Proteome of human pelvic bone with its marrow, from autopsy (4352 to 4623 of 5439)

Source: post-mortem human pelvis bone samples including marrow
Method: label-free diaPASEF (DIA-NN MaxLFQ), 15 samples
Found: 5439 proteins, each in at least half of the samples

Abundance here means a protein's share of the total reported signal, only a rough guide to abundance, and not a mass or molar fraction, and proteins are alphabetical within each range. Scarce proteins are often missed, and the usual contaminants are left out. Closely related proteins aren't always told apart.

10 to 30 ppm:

| Gene name | Protein name |
| --- | --- |
| ABCC4 | ATP-binding cassette sub-family C member 4 |
| ABR | Active breakpoint cluster region-related protein |
| ABRAXAS2 | BRISC complex subunit Abraxas 2 |
| ACOX3 | Peroxisomal acyl-coenzyme A oxidase 3 |
| AFG2B | ATPase family gene 2 protein homolog B |
| ALKBH5 | RNA demethylase ALKBH5 |
| AP3S1 | AP-3 complex subunit sigma-1 |
| APOBEC3A/APOBEC3B | DNA dC->dU-editing enzyme APOBEC-3A |
| APOBEC3G | DNA dC->dU-editing enzyme APOBEC-3G |
| ATAD2B | ATPase family AAA domain-containing protein 2B |
| ATG9A | Autophagy-related protein 9A |
| ATM | Serine-protein kinase ATM |
| ATPAF2 | ATP synthase mitochondrial F1 complex assembly factor 2 |
| AUH | Methylglutaconyl-CoA hydratase, mitochondrial |
| BASP1 | Brain acid soluble protein 1 |
| BCKDK | Branched-chain alpha-ketoacid dehydrogenase kinase |
| BECN1 | Beclin-1 |
| BIRC6 | Dual E2 ubiquitin-conjugating enzyme/E3 ubiquitin-protein ligase BIRC6 |
| BMP2K | BMP-2-inducible protein kinase |
| BNIP1 | Vesicle transport protein SEC20 |
| BORCS8 | BLOC-1-related complex subunit 8 |
| BPNT2 | Golgi-resident adenosine 3',5'-bisphosphate 3'-phosphatase |
| CAMKK2 | Calcium/calmodulin-dependent protein kinase kinase 2 |
| CAMSAP3 | Calmodulin-regulated spectrin-associated protein 3 |
| CARD6 | Caspase recruitment domain-containing protein 6 |
| CASP4 | Caspase-4 |
| CASP7 | Caspase-7 |
| CBX1 | Chromobox protein homolog 1 |
| CCNB2 | G2/mitotic-specific cyclin-B2 |
| CD109 | CD109 antigen |
| CD46 | Membrane cofactor protein |
| CDIPT | CDP-diacylglycerol--inositol 3-phosphatidyltransferase |
| CDKN2AIP | CDKN2A-interacting protein |
| CENPV | Centromere protein V |
| CEP97 | Centrosomal protein of 97 kDa |
| CGNL1 | Cingulin-like protein 1 |
| CHKB | Choline/ethanolamine kinase |
| CHPF2 | Chondroitin sulfate glucuronyltransferase |
| CIAO3 | Cytosolic iron-sulfur assembly component 3 |
| CLPTM1 | Putative lipid scramblase CLPTM1 |
| CRACR2A | EF-hand calcium-binding domain-containing protein 4B |
| CYLD | Ubiquitin carboxyl-terminal hydrolase CYLD |
| CYP2S1 | Cytochrome P450 2S1 |
| CYP51A1 | Lanosterol 14-alpha demethylase |
| DAXX | Death domain-associated protein 6 |
| DCAF1 | DDB1- and CUL4-associated factor 1 |
| DCAF13 | DDB1- and CUL4-associated factor 13 |
| DCAF6 | DDB1- and CUL4-associated factor 6 |
| DCTD | Deoxycytidylate deaminase |
| DCTN4 | Dynactin subunit 4 |
| DDX49 | Probable ATP-dependent RNA helicase DDX49 |
| DHX36 | ATP-dependent DNA/RNA helicase DHX36 |
| DIDO1 | Death-inducer obliterator 1 |
| DIP2B | Disco-interacting protein 2 homolog B |
| DLG2 | Disks large homolog 2 |
| DMXL2 | DmX-like protein 2 |
| DOCK1 | Dedicator of cytokinesis protein 1 |
| DPF2 | Zinc finger protein ubi-d4 |
| DTD1 | D-aminoacyl-tRNA deacylase 1 |
| DYNC1LI2 | Cytoplasmic dynein 1 light intermediate chain 2 |
| EDEM3 | ER degradation-enhancing alpha-mannosidase-like protein 3 |
| EIF1AD | Probable RNA-binding protein EIF1AD |
| EMC3 | ER membrane protein complex subunit 3 |
| ENPP1 | Ectonucleotide pyrophosphatase/phosphodiesterase family member 1 |
| ENSA | Alpha-endosulfine |
| ERCC2 | General transcription and DNA repair factor IIH helicase subunit XPD |
| FADS2 | Acyl-CoA 6-desaturase |
| GALC | Galactocerebrosidase |
| GATAD2A | Transcriptional repressor p66-alpha |
| GDAP2 | Ganglioside-induced differentiation-associated protein 2 |
| GFM2 | Ribosome-releasing factor 2, mitochondrial |
| GGCT | Gamma-glutamylcyclotransferase |
| GIMAP8 | GTPase IMAP family member 8 |
| GOPC | Golgi-associated PDZ and coiled-coil motif-containing protein |
| GRWD1 | Glutamate-rich WD repeat-containing protein 1 |
| GSK3B | Glycogen synthase kinase-3 beta |
| GTF3C4 | General transcription factor 3C polypeptide 4 |
| GTPBP2 | GTP-binding protein 2 |
| HAUS3 | HAUS augmin-like complex subunit 3 |
| HAUS4 | HAUS augmin-like complex subunit 4 |
| HLA-DQA1 | HLA class II histocompatibility antigen, DQ alpha 1 chain |
| HMGN5 | High mobility group nucleosome-binding domain-containing protein 5 |
| HSCB | Iron-sulfur cluster co-chaperone protein HscB |
| IFIT1 | Antiviral innate immune response effector IFIT1 |
| IFIT2 | Interferon-induced protein with tetratricopeptide repeats 2 |
| IGF2 | Insulin-like growth factor 2 |
| IMPACT | Protein IMPACT |
| INTS10 | Integrator complex subunit 10 |
| IRAK1 | Interleukin-1 receptor-associated kinase 1 |
| ISCA2 | Iron-sulfur cluster assembly 2 homolog, mitochondrial |
| ISY1 | Pre-mRNA-splicing factor ISY1 homolog |
| ITCH | E3 ubiquitin-protein ligase Itchy homolog |
| ITPR1 | Inositol 1,4,5-trisphosphate-gated calcium channel ITPR1 |
| ITPRIP | Inositol 1,4,5-trisphosphate receptor-interacting protein |
| JAGN1 | Protein jagunal homolog 1 |
| JMJD6 | Bifunctional arginine demethylase and lysyl-hydroxylase JMJD6 |
| L2HGDH | L-2-hydroxyglutarate dehydrogenase, mitochondrial |
| LANCL2 | LanC-like protein 2 |
| LARP1B/LARP1 | La-related protein 1B |
| LILRA6 | Leukocyte immunoglobulin-like receptor subfamily A member 6 |
| LPIN2 | Phosphatidate phosphatase LPIN2 |
| LPL | Lipoprotein lipase |
| LRSAM1 | E3 ubiquitin-protein ligase LRSAM1 |
| MACROD1 | ADP-ribose glycohydrolase MACROD1 |
| MAN2A2 | Alpha-mannosidase 2x |
| MARCKS | Myristoylated alanine-rich C-kinase substrate |
| MECP2 | Methyl-CpG-binding protein 2 |
| MED17 | Mediator of RNA polymerase II transcription subunit 17 |
| MED28 | Mediator of RNA polymerase II transcription subunit 28 |
| MEPCE | 7SK snRNA methylphosphate capping enzyme |
| METTL16 | RNA N(6)-adenosine-methyltransferase METTL16 |
| MGME1 | Mitochondrial genome maintenance exonuclease 1 |
| MIF4GD | MIF4G domain-containing protein |
| MIS12 | Protein MIS12 homolog |
| MLYCD | Malonyl-CoA decarboxylase, mitochondrial |
| MMP25 | Matrix metalloproteinase-25 |
| MOB3A | MOB kinase activator 3A |
| MPHOSPH8 | M-phase phosphoprotein 8 |
| MPRIP | Myosin phosphatase Rho-interacting protein |
| MROH2B | Maestro heat-like repeat-containing protein family member 2B |
| MRPL23 | Large ribosomal subunit protein uL23m |
| MRPL40 | Large ribosomal subunit protein mL40 |
| MRPL49 | Large ribosomal subunit protein mL49 |
| MRPS15 | Small ribosomal subunit protein uS15m |
| MRPS18A | Large ribosomal subunit protein mL66 |
| MT-ND5 | NADH-ubiquinone oxidoreductase chain 5 |
| MTCH1 | Mitochondrial carrier homolog 1 |
| MTMR14 | Phosphatidylinositol-3,5-bisphosphate 3-phosphatase MTMR14 |
| MTMR4 | Phosphatidylinositol-3,5-bisphosphate 3-phosphatase MTMR4 |
| MYO1B | Unconventional myosin-Ib |
| MYOM1 | Myomesin-1 |
| MYOT | Myotilin |
| NCK1 | SH2/SH3 adapter protein NCK1 |
| NCK2 | Cytoplasmic protein NCK2 |
| NDUFA11 | NADH dehydrogenase [ubiquinone] 1 alpha subcomplex subunit 11 |
| NDUFA3 | NADH dehydrogenase [ubiquinone] 1 alpha subcomplex subunit 3 |
| NDUFAF2 | NADH dehydrogenase [ubiquinone] 1 alpha subcomplex assembly factor 2 |
| NDUFB5 | NADH dehydrogenase [ubiquinone] 1 beta subcomplex subunit 5, mitochondrial |
| NFKBIE | NF-kappa-B inhibitor epsilon |
| NGLY1 | Peptide-N(4)-(N-acetyl-beta-glucosaminyl)asparagine amidase |
| NIFK | MKI67 FHA domain-interacting nucleolar phosphoprotein |
| NKIRAS2 | NF-kappa-B inhibitor-interacting Ras-like protein 2 |
| NOA1 | Nitric oxide-associated protein 1 |
| NOL10 | Nucleolar protein 10 |
| NPM3 | Nucleoplasmin-3 |
| NR2C2AP | Nuclear receptor 2C2-associated protein |
| NSUN5 | 28S rRNA (cytosine-C(5))-methyltransferase |
| NXF1 | Nuclear RNA export factor 1 |
| ORC4 | Origin recognition complex subunit 4 |
| OSBP2 | Oxysterol-binding protein 2 |
| OSBPL11 | Oxysterol-binding protein-related protein 11 |
| OTUD6B | Deubiquitinase OTUD6B |
| PAF1 | RNA polymerase II-associated factor 1 homolog |
| PAPOLA | Poly(A) polymerase alpha |
| PARP8 | Protein mono-ADP-ribosyltransferase PARP8 |
| PCID2 | PCI domain-containing protein 2 |
| PCNT | Pericentrin |
| PDK2 | [Pyruvate dehydrogenase (acetyl-transferring)] kinase isozyme 2, mitochondrial |
| PDLIM2 | PDZ and LIM domain protein 2 |
| PEX19 | Peroxisomal biogenesis factor 19 |
| PIH1D1 | PIH1 domain-containing protein 1 |
| PLD4 | 5'-3' exonuclease PLD4 |
| PLXNC1 | Plexin-C1 |
| PNKP | Bifunctional polynucleotide phosphatase/kinase |
| POLA2 | DNA polymerase alpha subunit B |
| POLD2 | DNA polymerase delta subunit 2 |
| POLG2 | DNA polymerase subunit gamma-2 |
| POLR2L | DNA-directed RNA polymerases I, II, and III subunit RPABC5 |
| POMP | Proteasome maturation protein |
| PON2 | Serum paraoxonase/arylesterase 2 |
| PPIL2 | RING-type E3 ubiquitin-protein ligase PPIL2 |
| PPP1R12C | Protein phosphatase 1 regulatory subunit 12C |
| PPP1R18 | Phostensin |
| PPP1R3D | Protein phosphatase 1 regulatory subunit 3D |
| PPP2R5E | Serine/threonine-protein phosphatase 2A 56 kDa regulatory subunit epsilon isoform |
| PRG4 | Proteoglycan 4 |
| PTDSS1 | Phosphatidylserine synthase 1 |
| PTGFRN | Prostaglandin F2 receptor negative regulator |
| PTPN22 | Tyrosine-protein phosphatase non-receptor type 22 |
| PTPN7 | Tyrosine-protein phosphatase non-receptor type 7 |
| PTRH2 | Peptidyl-tRNA hydrolase 2, mitochondrial |
| PUM2 | Pumilio homolog 2 |
| PUM3 | Pumilio homolog 3 |
| PWWP2A | PWWP domain-containing protein 2A |
| RABGEF1 | Rab5 GDP/GTP exchange factor |
| RABL2A/RABL2B | Rab-like protein 2A |
| RAD18 | E3 ubiquitin-protein ligase RAD18 |
| RARS2 | Probable arginine--tRNA ligase, mitochondrial |
| RB1CC1 | RB1-inducible coiled-coil protein 1 |
| RBBP9 | Serine hydrolase RBBP9 |
| RBPJ | Recombining binding protein suppressor of hairless |
| RCC1L | RCC1-like G exchanging factor-like protein |
| RCL1 | RNA 3'-terminal phosphate cyclase-like protein |
| RGS10 | Regulator of G-protein signaling 10 |
| RGS14 | Regulator of G-protein signaling 14 |
| RHOF | Rho-related GTP-binding protein RhoF |
| RIF1 | Telomere-associated protein RIF1 |
| RIOK3 | Serine/threonine-protein kinase RIO3 |
| RNF167 | E3 ubiquitin-protein ligase RNF167 |
| RRP7A | Ribosomal RNA-processing protein 7 homolog A |
| RSBN1L | Lysine-specific demethylase RSBN1L |
| RTF1 | RNA polymerase-associated protein RTF1 homolog |
| SAT2 | Thialysine N-epsilon-acetyltransferase |
| SCPEP1 | Retinoid-inducible serine carboxypeptidase |
| SDHD | Succinate dehydrogenase [ubiquinone] cytochrome b small subunit, mitochondrial |
| SELENOO | Protein adenylyltransferase SelO, mitochondrial |
| SELENOP | Selenoprotein P |
| SELENOT | Thioredoxin reductase-like selenoprotein T |
| SERF2 | Small EDRK-rich factor 2 |
| SERPINB2 | Plasminogen activator inhibitor 2 |
| SETD3 | Actin-histidine N-methyltransferase |
| SFXN2 | Sideroflexin-2 |
| SGF29 | SAGA-associated factor 29 |
| SHCBP1 | SHC SH2 domain-binding protein 1 |
| SHPK | Sedoheptulokinase |
| SHTN1 | Shootin-1 |
| SIRT2 | NAD-dependent protein deacetylase sirtuin-2 |
| SLBP | Histone RNA hairpin-binding protein |
| SLC30A1 | Proton-coupled zinc antiporter SLC30A1 |
| SLC30A9 | Proton-coupled zinc antiporter SLC30A9, mitochondrial |
| SLC40A1 | Ferroportin |
| SPAG5 | Sperm-associated antigen 5 |
| SPG7 | Mitochondrial inner membrane m-AAA protease component paraplegin |
| SPNS1 | Protein spinster homolog 1 |
| SPRYD3 | SPRY domain-containing protein 3 |
| SQSTM1 | Sequestosome-1 |
| SRC | Proto-oncogene tyrosine-protein kinase Src |
| SSU72 | RNA polymerase II subunit A C-terminal domain phosphatase SSU72 |
| STARD3 | StAR-related lipid transfer protein 3 |
| STEAP4 | Metalloreductase STEAP4 |
| STK26 | Serine/threonine-protein kinase 26 |
| STRIP1 | Striatin-interacting protein 1 |
| SUPV3L1 | ATP-dependent RNA helicase SUPV3L1, mitochondrial |
| SVIL | Supervillin |
| TEX264 | Testis-expressed protein 264 |
| TFB1M | Dimethyladenosine transferase 1, mitochondrial |
| THOC7 | THO complex subunit 7 |
| TIMM9 | Mitochondrial import inner membrane translocase subunit Tim9 |
| TIMP3 | Metalloproteinase inhibitor 3 |
| TINAGL1 | Tubulointerstitial nephritis antigen-like |
| TK1 | Thymidine kinase, cytosolic |
| TM9SF1 | Transmembrane 9 superfamily member 1 |
| TMEM9 | Proton-transporting V-type ATPase complex assembly regulator TMEM9 |
| TOMM5 | Mitochondrial import receptor subunit TOM5 homolog |
| TP53I11 | Tumor protein p53-inducible protein 11 |
| TRAPPC2L | Trafficking protein particle complex subunit 2-like protein |
| TRAPPC9 | Trafficking protein particle complex subunit 9 |
| TRIM26 | Tripartite motif-containing protein 26 |
| TRMT1L | tRNA (guanine(27)-N(2))-dimethyltransferase |
| TRUB1 | Pseudouridylate synthase TRUB1 |
| TSC2 | Tuberin |
| TTC38 | Tetratricopeptide repeat protein 38 |
| TTC9C | Tetratricopeptide repeat protein 9C |
| TXNL4A | Thioredoxin-like protein 4A |
| UBL3 | Ubiquitin-like protein 3 |
| UBXN7 | UBX domain-containing protein 7 |
| UFSP2 | Ufm1-specific protease 2 |
| UNC93B1 | Protein unc-93 homolog B1 |
| USP11 | Ubiquitin carboxyl-terminal hydrolase 11 |
| UTP15 | U3 small nucleolar RNA-associated protein 15 homolog |
| UXS1 | UDP-glucuronic acid decarboxylase 1 |
| VEZF1 | Vascular endothelial zinc finger 1 |
| VRK2 | Serine/threonine-protein kinase VRK2 |
| VSTM1 | V-set and transmembrane domain-containing protein 1 |
| WDR17 | WD repeat-containing protein 17 |
| WDR3 | WD repeat-containing protein 3 |
| WTAP | Pre-mRNA-splicing regulator WTAP |
| YBX3 | Y-box-binding protein 3 |
| YME1L1 | ATP-dependent zinc metalloprotease YME1L1 |
| ZCCHC3 | Zinc finger CCHC domain-containing protein 3 |
| ZER1 | Protein zer-1 homolog |
| ZNF451 | E3 SUMO-protein ligase ZNF451 |